== Homo sapiens EIF2A Eukaryotic translation initiation factor 2A (entries 1 to 253 of 1015) ==

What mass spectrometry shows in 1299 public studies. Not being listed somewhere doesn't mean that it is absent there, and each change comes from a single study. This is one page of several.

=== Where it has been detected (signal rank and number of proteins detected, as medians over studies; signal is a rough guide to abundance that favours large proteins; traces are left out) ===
cultured breast cell line; #110 of 6900 (1 study)
OCI cells; #87 of 2900 (1 study)
OCI-Ly1 cells; #260 of 7900 (1 study)
SNU-C5 cells (Homo sapiens with Escherichia coli); #320 of 9100 (1 study)
SNU-C5 cells; #310 of 8000 (1 study)
cytotrophoblast progenitor cells; #220 of 2900 (1 study)
1321N1 cells; #440 of 11000 (1 study)
HaCaT cells (Homo sapiens with Human alphaherpesvirus 1); #320 of 5800 (1 study)
1BR3-hTERT cells; #360 of 7400 (1 study)
ovarian clear cell carcinoma cells; #360 of 6100 (1 study)
MEL202 R625G-DEG cells; #430 of 7900 (1 study)
UM-UC-3 cells; #340 of 4100 (2 studies, 170 to 500)
prostate tumor orthograft (Homo sapiens with Mus musculus); #300 of 3000 (1 study)
giant cell tumor of bone cells; #470 of 7000 (1 study)
A549 cells (Homo sapiens with Simian adenovirus Y25 with Severe acute respiratory syndrome coronavirus 2); #470 of 6400 (1 study)
MCF7 and T47D cells; #510 of 7400 (1 study)
HCC38 cells; #190 of 960 (1 study)
U1 cells (Homo sapiens with Human immunodeficiency virus 1); #500 of 6400 (1 study)
HT-1080 cells; #450 of 5000 (5 studies, 330 to 840)
PSN1 cells; #600 of 8900 (1 study)
KBM-7 cells; #560 of 7500 (1 study)
A431 cells; #520 of 6200 (4 studies, 450 to 780)
renal proximal tubular epithelial cells (Homo sapiens with BK polyomavirus); #580 of 7500 (1 study)
LS180 cells; #700 of 11000 (1 study)
GSC456 glioblastoma stem cells; #560 of 7000 (1 study)
A673 cells; #520 of 5900 (2 studies, 380 to 650)
renal proximal tubular epithelial cells; #590 of 7500 (1 study)
urothelial tumoroids; #420 of 3800 (1 study)
LM2 cells; #580 of 7400 (1 study)
HFFF2 cells (Homo sapiens with Human betaherpesvirus 5); #570 of 6800 (1 study)
A431/CCKBR cells; #410 of 3500 (1 study)
low-grade serous ovarian cancer cells; #400 of 3400 (1 study)
C-28/I2 cells; #430 of 3800 (1 study)
MDA-MB-231-LM2 cells; #520 of 5600 (1 study)
hTERT RPE-1 cells; #590 of 7100 (3 studies, 480 to 1100)
GP2d cells; #550 of 6200 (1 study)
SCaBER cells; #520 of 5400 (1 study)
osteosarcoma cells; #600 of 7100 (1 study)
HBEC3-KT cells; #490 of 4600 (1 study)
urothelial cells (Homo sapiens with BK polyomavirus); #630 of 7500 (1 study)
A549-hACE2 cells (Homo sapiens with Severe acute respiratory syndrome coronavirus 2); #600 of 6700 (1 study)
fibroblasts (Homo sapiens with human cytomegalovirus); #590 of 6600 (1 study)
SNU-423 cells; #600 of 6600 (1 study)
A549-hACE2 cells; #610 of 6700 (1 study)
Hep3B2.1-7 cells; #600 of 6600 (1 study)
urothelial cells; #640 of 7500 (1 study)
luminal progenitor cells; #580 of 5800 (1 study)
RPMI-8226 cells; #600 of 6200 (2 studies, 360 to 830)
KM12 cells; #560 of 5500 (2 studies, 420 to 710)
T2 cells; #520 of 4700 (1 study)
KYSE-270 cells; #700 of 8300 (1 study)
LNCaP AI cells; #630 of 6700 (1 study)
SW1463 cells; #720 of 8600 (1 study)
right atrial appendage; #490 of 3900 (1 study)
bladder cancer cell lines; #540 of 4900 (1 study)
H1792 cells; #420 of 2900 (1 study)
TEX cells; #650 of 6800 (1 study)
fibroblasts (Homo sapiens with Murine respirovirus); #680 of 7300 (1 study)
SNU-387 cells; #640 of 6300 (2 studies, 350 to 930)
cervical squamous cell carcinoma cells; #650 of 6300 (1 study)
MRC-5 cells (Homo sapiens with Simian adenovirus Y25 with Severe acute respiratory syndrome coronavirus 2); #630 of 5900 (1 study)
pancreatic stellate cells; #530 of 4200 (1 study)
HFFF-TERT fibroblasts (Homo sapiens with Human betaherpesvirus 5); #690 of 7000 (2 studies, 590 to 780)
NIH:OVCAR-3 cells; #580 of 4900 (1 study)
Panc 10.05 cells; #640 of 5500 (1 study)
HFFF-TERT fibroblasts (Homo sapiens with Vaccinia virus); #720 of 6900 (2 studies, 610 to 820)
SK-MEL-147 cells; #770 of 8000 (1 study)
SK-MEL-28 cells; #720 of 7000 (2 studies, 660 to 790)
colon cancer cells; #680 of 6100 (1 study)
endothelial cells; #580 of 4300 (1 study)
HFFF-TERT fibroblasts; #730 of 6900 (2 studies, 630 to 830)
HLE-B3 cells; #600 of 4600 (1 study)
KCNR cells; #830 of 8700 (1 study)
U937 cells; #650 of 5400 (6 studies, 320 to 1200)
NCI-H1568 cells; #750 of 7200 (1 study)
mesangial cells; #740 of 6800 (1 study)
Hs 578T cells; #680 of 5600 (2 studies, 480 to 880)
MAST109 cells; #850 of 8700 (1 study)
A1847 cells; #600 of 4400 (1 study)
A375 cells; #690 of 5800 (15 studies, middle half 600 to 810)
HCC1937 cells; #580 of 4100 (1 study)
Calu-3 cells (Homo sapiens with Severe acute respiratory syndrome coronavirus 2); #790 of 7400 (4 studies, 520 to 890)
MDA-MB-468 cells; #680 of 5600 (5 studies, 560 to 1000)
SCC13 cells; #610 of 4400 (1 study)
Mast97 cells; #860 of 8700 (1 study)
92-1 cells; #500 of 2900 (1 study)
LS1034 cells; #820 of 7900 (1 study)
SK-N-BE(2) cells; #750 of 6600 (2 studies, 620 to 880)
HCCLM3 cells; #720 of 5800 (1 study)
WPMY-1 cells; #520 of 3100 (1 study)
HCT-15 cells; #690 of 5400 (1 study)
DKFZ-BT66 cells; #720 of 5700 (1 study)
testis; #720 of 5700 (1 study)
low-grade serous ovarian carcinoma cell lines; #710 of 5500 (1 study)
KM12L4a cells; #720 of 5600 (1 study)
NALM-6 cells; #880 of 8100 (1 study)
LM3 cells; #710 of 5300 (1 study)
ERα-CALUX cells; #670 of 4700 (1 study)
stem cell-derived cerebral organoids; #730 of 5600 (1 study)
LS174T cells; #670 of 4700 (2 studies, 450 to 900)
cholangiocytes; #850 of 7500 (1 study)
NCI-H838 cells; #550 of 3100 (1 study)
SUM159PT cells; #740 of 5600 (5 studies, 480 to 940)
BLM cells; #870 of 7700 (1 study)
SK-N-BE(2) cells (Homo sapiens with Human alphaherpesvirus 3); #750 of 5600 (1 study)
HAP1 cells; #850 of 7000 (12 studies, middle half 670 to 940)
HFFF2 cells; #840 of 6700 (1 study)
urothelial tumor cells; #630 of 3700 (1 study)
COR-L24 cells; #950 of 8500 (1 study)
SW1990 cells; #860 of 7000 (1 study)
RD cells (Homo sapiens with Enterovirus A71); #520 of 2600 (1 study)
cancer cell lines; #860 of 6900 (2 studies, 770 to 950)
DAOY cells; #800 of 5900 (2 studies, 780 to 820)
JJN-3 cells; #950 of 8400 (1 study)
SU.86.86 cells; #930 of 7900 (1 study)
Caco-2 cells (Homo sapiens with Severe acute respiratory syndrome coronavirus 2); #760 of 5100 (4 studies, 690 to 1100)
KMS-34 cells; #720 of 4700 (1 study)
SW1710 cells; #540 of 2500 (1 study)
induced pluripotent stem cells; #920 of 7200 (19 studies, middle half 780 to 1300)
HEL92.1.7 cells; #820 of 5800 (1 study)
ES-2 cells; #750 of 4800 (1 study)
EGI-1 cells; #820 of 5800 (1 study)
cultured cancer cells; #990 of 8300 (1 study)
A549 cells (Homo sapiens with Influenza A virus); #910 of 7100 (4 studies, 620 to 1600)
gastric cancer cell lines; #950 of 7500 (1 study)
lymphoblastoid cells; #660 of 3600 (2 studies)
N/TERT keratinocytes; #760 of 4700 (1 study)
HUVEC-CS cells; #850 of 5900 (1 study)
H1299 cells; #940 of 7300 (3 studies, 830 to 1300)
T47D cells; #720 of 4300 (8 studies, middle half 610 to 980)
OCI-AML2 cells; #810 of 5200 (2 studies, 710 to 900)
SiHa cells (Homo sapiens with Human papillomavirus type 16); #700 of 3900 (1 study)
BJ-5ta cells; #900 of 6400 (1 study)
kidney tubular epithelial cells; #1100 of 9200 (1 study)
293T cells (Homo sapiens with Severe acute respiratory syndrome coronavirus 2); #980 of 7600 (1 study)
HK-2 cells (Homo sapiens with Severe acute respiratory syndrome coronavirus 2); #740 of 4300 (1 study)
U2OS cells; #790 of 5000 (19 studies, middle half 510 to 1000)
MD55A3 cells; #990 of 7700 (1 study)
LNCaP cells; #800 of 5000 (8 studies, middle half 710 to 870)
PC-3 cells; #870 of 5800 (10 studies, middle half 660 to 1100)
MOLT-4 cells; #860 of 5600 (2 studies, 800 to 900)
SH-SY5Y cells; #970 of 7100 (16 studies, middle half 810 to 1100)
RKO cells; #830 of 5200 (9 studies, middle half 690 to 960)
DLD-1 cells; #710 of 3800 (9 studies, middle half 560 to 1100)
GAMG cells; #960 of 7000 (2 studies, 810 to 1100)
glioma stem cells; #970 of 7000 (3 studies, 820 to 1200)
HPNE cells; #810 of 4900 (1 study)
lymphoma cell lines; #1100 of 9100 (1 study)
OVCAR-3 cells; #1000 of 7300 (3 studies, 850 to 1900)
osteoblasts; #980 of 7100 (1 study)
prostate cancer cells; #980 of 7100 (3 studies, 450 to 1500)
SIG-M5 cells; #890 of 5800 (1 study)
Ewing sarcoma xenograft tumors (Homo sapiens with Mus musculus); #870 of 5600 (1 study)
mammary epithelial and breast cancer cell lines; #770 of 4300 (1 study)
K029A cells; #960 of 6600 (1 study)
A549 cells (Homo sapiens with Influenza B virus); #860 of 5300 (1 study)
SKOV3-IP1 cells; #940 of 6300 (1 study)
H4 neuroglioma cells; #700 of 3500 (1 study)
NBL-S cells; #740 of 3900 (1 study)
2-cell embryo; #930 of 6100 (1 study)
HFFF-TERT fibroblasts (Homo sapiens with human cytomegalovirus); #900 of 5800 (1 study)
mammary xenograft tumor (Homo sapiens with Mus musculus); #1100 of 8100 (1 study)
OCI-AML5 cells; #920 of 5900 (1 study)
NCI-H1975 cells; #890 of 5500 (2 studies, 740 to 1000)
SD-1 cells; #900 of 5700 (1 study)
Caco-2 cells; #840 of 4900 (6 studies, 660 to 1300)
BT-474 cells; #920 of 5800 (4 studies, 360 to 1700)
SaOS-2 cells; #1000 of 7000 (1 study)
hematopoietic stem cells; #710 of 3500 (1 study)
Calu-3 cells; #1000 of 7400 (2 studies, 850 to 1200)
naive pluripotent stem cells; #790 of 4300 (1 study)
KG-1 cells; #940 of 6000 (1 study)
TIG-3 cells; #1000 of 6700 (1 study)
MM6 cells; #940 of 5900 (1 study)
Jurkat cells; #940 of 5900 (18 studies, middle half 870 to 1100)
glioblastoma cells; #980 of 6400 (5 studies, 680 to 2000)
OCI-AML3 cells; #810 of 4300 (3 studies, 140 to 960)
NT2-D1 cells; #850 of 4800 (1 study)
A549 cells (Homo sapiens with Human adenovirus C serotype 5); #920 of 5600 (1 study)
VM-Cub-1 cells; #600 of 2400 (1 study)
CD34+ hematopoietic stem/progenitor cells; #1000 of 7000 (1 study)
A549 cells; #970 of 6200 (31 studies, middle half 760 to 1200)
neuroblastoma cells; #640 of 2700 (2 studies, 470 to 810)
IMR-32 cells; #700 of 3200 (1 study)
EA.hy926 cells; #1100 of 7900 (2 studies, 830 to 1400)
U251 cells; #920 of 5400 (3 studies, 740 to 1100)
Ramos cells; #840 of 4500 (5 studies, 700 to 1000)
brain microvascular endothelial cells; #870 of 4900 (5 studies, 700 to 950)
PL-21 cells; #950 of 5700 (1 study)
SK-N-BE(2)-C cells; #860 of 4700 (1 study)
22Rv1 cells; #900 of 5100 (8 studies, middle half 690 to 1200)
Patu-T cells; #660 of 2800 (1 study)
A375R cells; #950 of 5600 (1 study)
SW480 cells; #1000 of 6700 (8 studies, middle half 740 to 1200)
MKN cells; #600 of 2200 (1 study)
Caki-2 cells; #730 of 3300 (1 study)
NCI-H23 cells; #940 of 5400 (2 studies, 920 to 960)
A-498 cells; #930 of 5300 (2 studies, 810 to 1100)
NCH82 cells; #650 of 2600 (1 study)
NCI-H292 cells; #980 of 6000 (1 study)
A549-ACE2 cells (Homo sapiens with Severe acute respiratory syndrome coronavirus 2); #960 of 5700 (3 studies, 680 to 1300)
SKM-1 cells; #990 of 6000 (1 study)
ECRF24 cells; #730 of 3300 (1 study)
dermal microvascular endothelial cells; #1000 of 6700 (2 studies, 670 to 1400)
THP-1 cells (Homo sapiens with Semliki Forest virus); #900 of 4900 (1 study)
Panc-1 cells; #960 of 5600 (8 studies, middle half 720 to 1200)
NLF cells; #760 of 3600 (1 study)
CHP-212 cells; #560 of 1900 (1 study)
MV4-11 cells; #1000 of 6300 (6 studies, 910 to 1300)
MOLT-16 cells; #740 of 3400 (1 study)
H4 cells; #920 of 5100 (1 study)
NCI-H660 cells; #1300 of 9500 (1 study)
A549-ACE2 cells; #970 of 5700 (3 studies, 730 to 1300)
MFM223 and MDA-MB-231 cells; #1100 of 6900 (1 study)
TT cells; #1200 of 8100 (1 study)
MRC-5 cells; #890 of 4700 (2 studies, 700 to 1100)
SW48 cells; #760 of 3400 (1 study)
Mono-Mac-6 cells; #1000 of 6000 (1 study)
mesenchymal stem cells; #1000 of 6300 (3 studies, 670 to 1300)
AC16 cells; #1100 of 6500 (2 studies, 760 to 1300)
SCC61 cells; #760 of 3300 (1 study)
NCI-H929 cells; #1200 of 8500 (1 study)
trophectoderm-like cells; #1200 of 8600 (1 study)
OPM-2 cells; #1200 of 8100 (1 study)
HMC3 cells; #1200 of 8100 (2 studies, 690 to 1700)
HT-29 cells; #1100 of 7100 (6 studies, 320 to 1900)
imBMEP-A cells; #780 of 3500 (1 study)
CCRF-CEM cells; #800 of 3600 (1 study)
SUIT-2.028 cells; #560 of 1700 (1 study)
SW620 cells; #1100 of 6500 (5 studies, 620 to 1900)
LUHMES cells; #920 of 4700 (2 studies, 780 to 1100)
MM.1S cells; #1000 of 5600 (8 studies, middle half 850 to 1400)
JeKo-1 cells; #990 of 5500 (1 study)
SK-MEL-2 cells; #1100 of 6600 (1 study)
PLB-985 cells; #1000 of 5900 (1 study)
embryonic stem cells; #1100 of 7100 (6 studies, 860 to 1200)
fibroblasts; #1000 of 5700 (6 studies, 670 to 1500)
DKFZ-BT40 cells; #1000 of 5600 (1 study)
trophectoderm stem cells; #740 of 3000 (1 study)
WM-266-4 cells; #670 of 2500 (1 study)
HPAF-II cells; #700 of 2700 (3 studies, 670 to 1100)
brain organoids (Homo sapiens with Oropouche virus); #980 of 5200 (1 study)
143B cells; #910 of 4500 (1 study)
MelJuSo cells; #960 of 5000 (2 studies, 620 to 1300)
hCMEC/D3 cells; #1000 of 5500 (2 studies, 690 to 1300)
SW480 and SW620 cells; #820 of 3700 (1 study)
DU145 cells; #1100 of 6200 (2 studies, 790 to 1400)
THP-1 cells; #910 of 4400 (19 studies, middle half 720 to 1200)
retinal pigment epithelium; #1200 of 7100 (1 study)
placenta barrier model; #1100 of 7000 (1 study)
P12-ICHIKAWA cells; #790 of 3300 (1 study)
THP-1 cells (Homo sapiens with Mycobacterium marinum); #760 of 3100 (1 study)
ACHN cells; #800 of 3400 (1 study)